**Oryza sativa PSAH – Photosystem I reaction center subunit VI, chloroplastic**

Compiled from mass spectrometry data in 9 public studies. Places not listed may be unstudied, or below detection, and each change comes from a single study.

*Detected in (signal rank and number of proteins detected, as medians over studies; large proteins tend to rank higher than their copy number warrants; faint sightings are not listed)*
• leaf | no. 100 of 6200 (7 studies, 7 to 2000)
• leaf (Oryza sativa with Magnaporthe oryzae) | no. 62 of 2300 (1 study)
• leaf (Oryza sativa with Schizotetranychus oryzae) | no. 110 of 510 (1 study)
• seedling | no. 450 of 4200 (1 study)
• shoot (Oryza sativa with Rhizoctonia solani) | no. 920 of 4300 (1 study)
• shoot | no. 1000 of 4300 (1 study)

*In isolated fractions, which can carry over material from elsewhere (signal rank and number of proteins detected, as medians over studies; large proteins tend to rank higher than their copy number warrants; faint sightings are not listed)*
• shoot, extracellular vesicles (Oryza sativa with Rhizoctonia solani) | no. 92 of 3300 (1 study)
• shoot, extracellular vesicles | no. 180 of 3900 (1 study)